**C4B63_30g193 (Damage-control phosphatase ARMT1-like metal-binding domain-containing protein), Trypanosoma cruzi**

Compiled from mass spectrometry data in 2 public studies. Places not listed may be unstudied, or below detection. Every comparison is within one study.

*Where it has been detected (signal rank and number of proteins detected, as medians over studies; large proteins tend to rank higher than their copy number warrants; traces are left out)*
cultured cells (Trypanosoma cruzi with Rattus norvegicus): #830 of 3100 (1 study)
cultured cells: #1500 of 3200 (1 study)

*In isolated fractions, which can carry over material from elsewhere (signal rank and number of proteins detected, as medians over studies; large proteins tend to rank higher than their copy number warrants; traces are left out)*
cultured cells, soluble fraction: #380 of 2000 (1 study)

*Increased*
metacyclic trypomastigotes vs epimastigotes [Trypanosoma cruzi Sylvio X10 metacyclic trypomastigotes purified from culture vs Trypanosoma cruzi Sylvio X10 epimastigotes from axenic culture]: 1.4× (n=4)
amastigotes vs epimastigotes [Trypanosoma cruzi Sylvio X10 amastigotes purified from infected H9-C2 cardiomyocyte cultures vs Trypanosoma cruzi Sylvio X10 epimastigotes from axenic culture]: 2.3× (n=4)
cell-derived trypomastigotes vs epimastigotes [Trypanosoma cruzi Sylvio X10 cell culture-derived trypomastigotes from infected H9-C2 cardiomyocyte cultures vs Trypanosoma cruzi Sylvio X10 epimastigotes from axenic culture]: 3.2× (n=4)